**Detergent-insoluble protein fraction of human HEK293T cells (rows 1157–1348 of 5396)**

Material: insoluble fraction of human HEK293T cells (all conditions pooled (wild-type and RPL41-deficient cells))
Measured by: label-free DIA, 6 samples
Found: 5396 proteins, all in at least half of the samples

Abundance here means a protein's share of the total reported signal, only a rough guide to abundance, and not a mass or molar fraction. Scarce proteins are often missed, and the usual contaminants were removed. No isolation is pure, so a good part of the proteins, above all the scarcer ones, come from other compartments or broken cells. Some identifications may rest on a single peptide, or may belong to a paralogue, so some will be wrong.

1157. Structural maintenance of chromosomes protein 5 (SMC5) — 47 ppm, annotated in: nucleus and chromosome
1158. Nucleoporin Nup43 (NUP43) — 47 ppm, annotated in: chromosome and centromere
1159. Calcineurin-binding protein cabin-1 (CABIN1) — 47 ppm, annotated in: nucleus
1160. Serine/threonine-protein kinase MARK2 (MARK2) — 47 ppm, annotated in: cell membrane and cytoplasm
1161. Dynamin-like GTPase OPA1, mitochondrial (OPA1) — 47 ppm, annotated in: mitochondrion
1162. Peptidyl-prolyl cis-trans isomerase FKBP10 (FKBP10) — 47 ppm, annotated in: endoplasmic reticulum
1163. Progesterone-induced-blocking factor 1 (PIBF1) — 47 ppm, annotated in: cytoplasm and cytoskeleton
1164. Apoptosis-inducing factor 1, mitochondrial (AIFM1) — 46 ppm, annotated in: mitochondrion and cytoplasm
1165. Prostaglandin E synthase 3 (PTGES3) — 46 ppm, annotated in: cytoplasm
1166. Centrin-2 (CETN2) — 46 ppm, annotated in: cytoplasm and cytoskeleton
1167. E3 ISG15--protein ligase HERC5 (HERC5) — 46 ppm, annotated in: cytoplasm and perinuclear region
1168. Dolichyl-diphosphooligosaccharide--protein glycosyltransferase subunit 1 (RPN1) — 46 ppm, annotated in: endoplasmic reticulum and melanosome
1169. Remodeling and spacing factor 1 (RSF1) — 46 ppm, annotated in: nucleus
1170. Transforming protein RhoA (RHOA) — 46 ppm, annotated in: cell membrane and cytoplasm
1171. Double-strand break repair protein MRE11 (MRE11) — 46 ppm, annotated in: nucleus and chromosome
1172. Large ribosomal subunit protein eL43 (RPL37A) — 46 ppm, annotated in: cytoplasm
1173. Large ribosomal subunit protein uL22m (MRPL22) — 46 ppm, annotated in: mitochondrion
1174. Small ribosomal subunit protein uS9m (MRPS9) — 46 ppm, annotated in: mitochondrion
1175. AT-rich interactive domain-containing protein 2 (ARID2) — 46 ppm, annotated in: nucleus
1176. Kinesin-like protein KIF14 (KIF14) — 46 ppm, annotated in: nucleus and cytoplasm
1177. Proliferating cell nuclear antigen (PCNA) — 45 ppm, annotated in: nucleus
1178. Small ribosomal subunit protein mS38 (AURKAIP1) — 45 ppm, annotated in: mitochondrion and nucleus
1179. Small ribosomal subunit protein mS26 (MRPS26) — 45 ppm, annotated in: mitochondrion
1180. Large ribosomal subunit protein bL20m (MRPL20) — 45 ppm, annotated in: mitochondrion
1181. Keratin, type I cytoskeletal 18 (KRT18) — 45 ppm, annotated in: nucleus and cytoplasm
1182. Methylmalonyl-CoA mutase, mitochondrial (MMUT) — 45 ppm, annotated in: mitochondrion and cytoplasm
1183. RNA-binding motif protein, X-linked 2 (RBMX2) — 45 ppm, annotated in: nucleus
1184. Translocon-associated protein subunit delta (SSR4) — 45 ppm, annotated in: endoplasmic reticulum
1185. Myelin expression factor 2 (MYEF2) — 45 ppm, annotated in: nucleus
1186. Vacuolar protein sorting-associated protein 4A (VPS4A) — 45 ppm, annotated in: late endosome membrane and midbody
1187. Centrosome-associated protein ALMS1 (ALMS1) — 45 ppm, annotated in: cytoplasm and cytoskeleton
1188. Lysine-specific demethylase PHF2 (PHF2) — 45 ppm, annotated in: nucleus and nucleolus
1189. Barrier-to-autointegration factor (BANF1) — 45 ppm, annotated in: nucleus and chromosome
1190. Zinc finger protein 768 (ZNF768) — 45 ppm, annotated in: nucleus and chromosome
1191. Mis18-binding protein 1 (MIS18BP1) — 45 ppm, annotated in: nucleus and chromosome
1192. Ras-related protein Rab-2A (RAB2A) — 45 ppm, annotated in: endoplasmic reticulum and melanosome
1193. Protein lin-7 homolog C (LIN7C) — 45 ppm, annotated in: cell membrane and basolateral cell membrane
1194. Dolichyl-diphosphooligosaccharide--protein glycosyltransferase subunit STT3A (STT3A) — 45 ppm, annotated in: endoplasmic reticulum
1195. Signal recognition particle receptor subunit beta (SRPRB) — 45 ppm, annotated in: endoplasmic reticulum
1196. Protein phosphatase 1 regulatory subunit 12A (PPP1R12A) — 45 ppm, annotated in: cytoplasm and cytoskeleton
1197. C-terminal-binding protein 2 (CTBP2) — 45 ppm, annotated in: nucleus and synapse
1198. ATP synthase peripheral stalk subunit b, mitochondrial (ATP5PB) — 45 ppm, annotated in: mitochondrion
1199. NADH dehydrogenase [ubiquinone] 1 beta subcomplex subunit 9 (NDUFB9) — 45 ppm, annotated in: mitochondrion
1200. Small COPII coat GTPase SAR1A (SAR1A) — 45 ppm, annotated in: endoplasmic reticulum and Golgi
1201. ATP-dependent zinc metalloprotease YME1L1 (YME1L1) — 45 ppm, annotated in: mitochondrion
1202. FAS-associated factor 2 (FAF2) — 45 ppm, annotated in: cytoplasm and lipid droplet
1203. Tuftelin-interacting protein 11 (TFIP11) — 44 ppm, annotated in: cytoplasm and nucleus
1204. Ribosomal protein uL24-like (RPL26L1) — 44 ppm
1205. RNA-binding region-containing protein 3 (RNPC3) — 44 ppm, annotated in: nucleus
1206. Tubulin gamma-1 chain (TUBG1) — 44 ppm, annotated in: cytoplasm and cytoskeleton
1207. RNA cytosine C(5)-methyltransferase NSUN2 (NSUN2) — 44 ppm, annotated in: nucleus and nucleolus
1208. Protein MAK16 homolog (MAK16) — 44 ppm, annotated in: nucleus and nucleolus
1209. Ribosomal RNA-processing protein 8 (RRP8) — 44 ppm, annotated in: nucleus and nucleolus
1210. Mitochondrial import receptor subunit TOM70 (TOMM70) — 44 ppm, annotated in: mitochondrion
1211. Zinc finger protein 106 (ZNF106) — 44 ppm, annotated in: nucleus and nucleolus
1212. Dihydrolipoyl dehydrogenase, mitochondrial (DLD) — 44 ppm, annotated in: mitochondrion and nucleus
1213. Mitotic spindle assembly checkpoint protein MAD2A (MAD2L1) — 44 ppm, annotated in: nucleus and chromosome
1214. NK-tumor recognition protein (NKTR) — 44 ppm, annotated in: cell membrane
1215. THO complex subunit 2 (THOC2) — 44 ppm, annotated in: nucleus and cytoplasm
1216. Phosphoglycerate mutase 1 (PGAM1) — 44 ppm
1217. Smad nuclear-interacting protein 1 (SNIP1) — 44 ppm, annotated in: nucleus
1218. eIF5-mimic protein 2 (BZW1) — 44 ppm
1219. Tubulin-specific chaperone E (TBCE) — 44 ppm, annotated in: cytoplasm and cytoskeleton
1220. RNA helicase aquarius (AQR) — 44 ppm, annotated in: nucleus and nucleoplasm
1221. Proton-transporting V-type ATPase complex assembly regulator TMEM9 (TMEM9) — 44 ppm, annotated in: lysosome and late endosome membrane
1222. Large ribosomal subunit protein mL40 (MRPL40) — 44 ppm, annotated in: mitochondrion
1223. Annexin A5 (ANXA5) — 44 ppm
1224. Bromodomain-containing protein 3 (BRD3) — 44 ppm, annotated in: nucleus and chromosome
1225. V-type proton ATPase 116 kDa subunit a 1 (ATP6V0A1) — 44 ppm, annotated in: cytoplasmic vesicle and clathrin-coated vesicle membrane
1226. Short/branched chain specific acyl-CoA dehydrogenase, mitochondrial (ACADSB) — 44 ppm, annotated in: mitochondrion
1227. V-type proton ATPase subunit B, brain isoform (ATP6V1B2) — 43 ppm, annotated in: apical cell membrane and melanosome
1228. Copine-3 (CPNE3) — 43 ppm, annotated in: nucleus and cytoplasm
1229. Exosome complex component CSL4 (EXOSC1) — 43 ppm, annotated in: nucleus and nucleolus
1230. Structure-specific endonuclease subunit MUS81 (MUS81) — 43 ppm, annotated in: nucleus and nucleolus
1231. Protein virilizer homolog (VIRMA) — 43 ppm, annotated in: nucleus and nucleoplasm
1232. Cell division cycle-associated 7-like protein (CDCA7L) — 43 ppm, annotated in: cytoplasm and nucleus
1233. HMG box transcription factor BBX (BBX) — 43 ppm, annotated in: nucleus
1234. Actin-related protein 2/3 complex subunit 1B (ARPC1B) — 43 ppm, annotated in: cytoplasm and cytoskeleton
1235. Mitogen-activated protein kinase kinase kinase 20 (MAP3K20) — 43 ppm, annotated in: cytoplasm and nucleus
1236. Stearoyl-CoA desaturase (SCD) — 43 ppm, annotated in: endoplasmic reticulum
1237. Transcription termination factor 1 (TTF1) — 43 ppm, annotated in: nucleus and nucleolus
1238. NADH dehydrogenase [ubiquinone] iron-sulfur protein 7, mitochondrial (NDUFS7) — 43 ppm, annotated in: mitochondrion
1239. Neurabin-2 (PPP1R9B) — 43 ppm, annotated in: cytoplasm and cytoskeleton
1240. Large ribosomal subunit protein mL50 (MRPL50) — 43 ppm, annotated in: mitochondrion
1241. Probable ATP-dependent RNA helicase DDX28 (DDX28) — 43 ppm, annotated in: nucleus and mitochondrion
1242. E3 ubiquitin-protein ligase RAD18 (RAD18) — 43 ppm, annotated in: nucleus and cytoplasm
1243. Gap junction alpha-1 protein (GJA1) — 43 ppm, annotated in: cell membrane and cell junction
1244. 26S proteasome regulatory subunit 7 (PSMC2) — 43 ppm, annotated in: cytoplasm
1245. Ribosome-binding protein 1 (RRBP1) — 43 ppm, annotated in: endoplasmic reticulum
1246. Ubiquitin-conjugating enzyme E2 D3 (UBE2D3/UBE2D2) — 43 ppm, annotated in: cell membrane and endosome membrane
1247. Survival motor neuron protein (SMN1) — 43 ppm, annotated in: nucleus and gem
1248. 26S proteasome non-ATPase regulatory subunit 11 (PSMD11) — 43 ppm, annotated in: nucleus and cytoplasm
1249. Glycine--tRNA ligase (GARS1) — 43 ppm, annotated in: cytoplasm and cell projection
1250. mRNA export factor RAE1 (RAE1) — 43 ppm, annotated in: cytoplasm and nucleus
1251. Small nuclear ribonucleoprotein-associated proteins B and B' (SNRPB) — 43 ppm, annotated in: cytoplasm and cytosol
1252. Nucleoporin Nup37 (NUP37) — 43 ppm, annotated in: chromosome and centromere
1253. Eukaryotic translation initiation factor 1A, Y-chromosomal (EIF1AY/EIF1AX) — 42 ppm, annotated in: cytoplasm
1254. Catenin alpha-1 (CTNNA1) — 42 ppm, annotated in: cytoplasm and cytoskeleton
1255. Elongin-B (ELOB) — 42 ppm, annotated in: nucleus
1256. Midasin (MDN1) — 42 ppm, annotated in: nucleus and nucleolus
1257. Protein IWS1 homolog (IWS1) — 42 ppm, annotated in: nucleus
1258. Large ribosomal subunit protein mL48 (MRPL48) — 42 ppm, annotated in: mitochondrion
1259. Dedicator of cytokinesis protein 7 (DOCK7) — 42 ppm, annotated in: cell projection and axon
1260. Plakophilin-4 (PKP4) — 42 ppm, annotated in: cell junction and desmosome
1261. Sec1 family domain-containing protein 1 (SCFD1) — 42 ppm, annotated in: cytoplasm and endoplasmic reticulum
1262. Malonyl-CoA-acyl carrier protein transacylase, mitochondrial (MCAT) — 42 ppm, annotated in: mitochondrion
1263. Vacuolar protein sorting-associated protein 26A (VPS26A) — 42 ppm, annotated in: cytoplasm and endosome membrane
1264. Kinesin-1 heavy chain (KIF5B) — 42 ppm, annotated in: cytoplasm and cytoskeleton
1265. pre-mRNA 3' end processing protein WDR33 (WDR33) — 42 ppm, annotated in: nucleus
1266. NADH dehydrogenase [ubiquinone] iron-sulfur protein 3, mitochondrial (NDUFS3) — 42 ppm, annotated in: mitochondrion
1267. rRNA methyltransferase 3, mitochondrial (MRM3) — 42 ppm, annotated in: mitochondrion
1268. DNA-directed RNA polymerase I subunit RPA2 (POLR1B) — 42 ppm, annotated in: nucleus and nucleolus
1269. Lipopolysaccharide-responsive and beige-like anchor protein (LRBA) — 42 ppm, annotated in: cell membrane and endoplasmic reticulum
1270. Nuclear pore complex protein Nup155 (NUP155) — 42 ppm, annotated in: nucleus and nuclear pore complex
1271. Ankyrin repeat domain-containing protein 17 (ANKRD17) — 42 ppm, annotated in: cytoplasm and nucleus
1272. Tight junction protein 2 (TJP2) — 42 ppm, annotated in: cell junction and adherens junction
1273. Signal recognition particle subunit SRP54 (SRP54) — 42 ppm, annotated in: nucleus and cytoplasm
1274. Mitochondrial dicarboxylate carrier (SLC25A10) — 42 ppm, annotated in: mitochondrion
1275. Methionine--tRNA ligase, cytoplasmic (MARS1) — 42 ppm, annotated in: cytoplasm and cytosol
1276. Talin-1 (TLN1) — 42 ppm, annotated in: cell projection and ruffle membrane
1277. RNA-binding protein PNO1 (PNO1) — 42 ppm, annotated in: nucleus and nucleolus
1278. Myosin phosphatase Rho-interacting protein (MPRIP) — 42 ppm, annotated in: cytoplasm and cytoskeleton
1279. NADH dehydrogenase [ubiquinone] 1 alpha subcomplex assembly factor 3 (NDUFAF3) — 41 ppm, annotated in: nucleus and mitochondrion
1280. 4-trimethylaminobutyraldehyde dehydrogenase (ALDH9A1) — 41 ppm, annotated in: cytoplasm and cytosol
1281. Probable ATP-dependent RNA helicase DDX20 (DDX20) — 41 ppm, annotated in: cytoplasm and nucleus
1282. Fatty acid CoA ligase Acsl3 (ACSL3) — 41 ppm, annotated in: mitochondrion and peroxisome
1283. Probable arginine--tRNA ligase, mitochondrial (RARS2) — 41 ppm, annotated in: mitochondrion
1284. Cullin-associated NEDD8-dissociated protein 1 (CAND1) — 41 ppm, annotated in: cytoplasm and nucleus
1285. Actin-related protein 2/3 complex subunit 5-like protein (ARPC5L) — 41 ppm, annotated in: cytoplasm and cytoskeleton
1286. Polycomb protein SUZ12 (SUZ12) — 41 ppm, annotated in: nucleus
1287. Eukaryotic translation initiation factor 5 (EIF5) — 41 ppm, annotated in: cytoplasm
1288. Transcription factor 20 (TCF20) — 41 ppm, annotated in: nucleus
1289. Kinesin-like protein KIF22 (KIF22) — 41 ppm, annotated in: nucleus and cytoplasm
1290. Carnitine O-palmitoyltransferase 2, mitochondrial (CPT2) — 41 ppm, annotated in: mitochondrion
1291. DNA ligase 3 (LIG3) — 41 ppm, annotated in: mitochondrion and nucleus
1292. RNA-binding protein 42 (RBM42) — 41 ppm, annotated in: nucleus and cytoplasm
1293. Beta-enolase (ENO3) — 41 ppm, annotated in: cytoplasm
1294. Protein NipSnap homolog 2 (NIPSNAP2) — 41 ppm, annotated in: mitochondrion
1295. General transcription factor 3C polypeptide 1 (GTF3C1) — 41 ppm, annotated in: nucleus
1296. Gem-associated protein 4 (GEMIN4) — 41 ppm, annotated in: cytoplasm and nucleus
1297. Carbonyl reductase [NADPH] 1 (CBR1) — 41 ppm, annotated in: cytoplasm
1298. Spermidine synthase (SRM) — 41 ppm
1299. Coiled-coil domain-containing protein 138 (CCDC138) — 41 ppm
1300. Monocarboxylate transporter 1 (SLC16A1) — 41 ppm, annotated in: cell membrane and basolateral cell membrane
1301. Ubiquitin-associated protein 2-like (UBAP2L) — 40 ppm, annotated in: nucleus and chromosome
1302. Isocitrate dehydrogenase [NADP], mitochondrial (IDH2) — 40 ppm, annotated in: mitochondrion
1303. Triosephosphate isomerase (TPI1) — 40 ppm, annotated in: cytoplasm
1304. RNA-binding protein NOB1 (NOB1) — 40 ppm, annotated in: nucleus
1305. Enoyl-CoA delta isomerase 2 (ECI2) — 40 ppm, annotated in: mitochondrion and peroxisome
1306. Very-long-chain enoyl-CoA reductase (TECR) — 40 ppm, annotated in: endoplasmic reticulum
1307. Plasminogen receptor (KT) (PLGRKT) — 40 ppm, annotated in: cell membrane
1308. Nipped-B-like protein (NIPBL) — 40 ppm, annotated in: nucleus and chromosome
1309. Ubiquinol-cytochrome c reductase complex assembly factor 1 (UQCC1) — 40 ppm, annotated in: mitochondrion and cytoplasmic vesicle
1310. Large ribosomal subunit protein uL16m (MRPL16) — 40 ppm, annotated in: mitochondrion
1311. Uncharacterized protein C11orf98 (C11orf98) — 40 ppm
1312. Obg-like ATPase 1 (OLA1) — 40 ppm, annotated in: cytoplasm and nucleus
1313. PHD finger-like domain-containing protein 5A (PHF5A) — 40 ppm, annotated in: nucleus
1314. Dimethyladenosine transferase 2, mitochondrial (TFB2M) — 40 ppm, annotated in: mitochondrion
1315. Zinc finger and BTB domain-containing protein 21 (ZBTB21) — 40 ppm, annotated in: nucleus
1316. Cytochrome b-c1 complex subunit 1, mitochondrial (UQCRC1) — 40 ppm, annotated in: mitochondrion
1317. Casein kinase II subunit beta (CSNK2B) — 40 ppm, annotated in: nucleus
1318. Rho GDP-dissociation inhibitor 1 (ARHGDIA) — 40 ppm, annotated in: cytoplasm
1319. Protein PBDC1 (PBDC1) — 40 ppm
1320. Protein Wiz (WIZ) — 40 ppm, annotated in: nucleus
1321. ATP synthase F(0) complex subunit e, mitochondrial (ATP5ME) — 40 ppm, annotated in: mitochondrion
1322. Eukaryotic peptide chain release factor subunit 1 (ETF1) — 40 ppm, annotated in: cytoplasm
1323. Nucleolysin TIAR (TIAL1) — 40 ppm, annotated in: nucleus and cytoplasm
1324. Nuclear autoantigenic sperm protein (NASP) — 40 ppm, annotated in: cytoplasm and nucleus
1325. Dynein light chain 1, cytoplasmic (DYNLL1/DYNLL2) — 40 ppm, annotated in: cytoplasm and cytoskeleton
1326. Lysine-specific demethylase RSBN1L (RSBN1L) — 40 ppm, annotated in: nucleus
1327. Casein kinase I isoform epsilon (CSNK1E) — 40 ppm, annotated in: cytoplasm and nucleus
1328. ATP-binding cassette sub-family F member 1 (ABCF1) — 40 ppm, annotated in: cytoplasm and nucleus
1329. Nuclear migration protein nudC (NUDC) — 40 ppm, annotated in: cytoplasm and cytoskeleton
1330. EH domain-containing protein 4 (EHD4) — 40 ppm, annotated in: early endosome membrane and recycling endosome membrane
1331. Mitochondrial 2-oxoglutarate/malate carrier protein (SLC25A11) — 40 ppm, annotated in: mitochondrion
1332. Heparan sulfate 2-O-sulfotransferase 1 (HS2ST1) — 40 ppm, annotated in: Golgi
1333. Leucine-rich repeat-containing protein 40 (LRRC40) — 40 ppm
1334. Afadin (AFDN) — 40 ppm, annotated in: cell junction and adherens junction
1335. Histone acetyltransferase KAT6A (KAT6A) — 39 ppm, annotated in: nucleus and nucleolus
1336. Large ribosomal subunit protein bL19m (MRPL19) — 39 ppm, annotated in: mitochondrion
1337. RNA/RNP complex-1-interacting phosphatase (DUSP11) — 39 ppm, annotated in: nucleus
1338. Interferon-induced, double-stranded RNA-activated protein kinase (EIF2AK2) — 39 ppm, annotated in: cytoplasm and nucleus
1339. Protein FAM98A (FAM98A) — 39 ppm
1340. Ankycorbin (RAI14) — 39 ppm, annotated in: cytoplasm and cytoskeleton
1341. Large ribosomal subunit protein mL53 (MRPL53) — 39 ppm, seen in 5 of 6, annotated in: mitochondrion
1342. Nucleoprotein TPR (TPR) — 39 ppm, annotated in: nucleus and nuclear pore complex
1343. RISC-loading complex subunit TARBP2 (TARBP2) — 39 ppm, annotated in: cytoplasm and perinuclear region
1344. Utrophin (UTRN) — 39 ppm, annotated in: postsynaptic cell membrane and cytoplasm
1345. Unconventional myosin-Ic (MYO1C) — 39 ppm, annotated in: cytoplasm and nucleus
1346. Baculoviral IAP repeat-containing protein 5 (BIRC5) — 39 ppm, annotated in: cytoplasm and nucleus
1347. S1 RNA-binding domain-containing protein 1 (SRBD1) — 39 ppm
1348. Dolichyl-diphosphooligosaccharide--protein glycosyltransferase subunit 2 (RPN2) — 39 ppm, annotated in: endoplasmic reticulum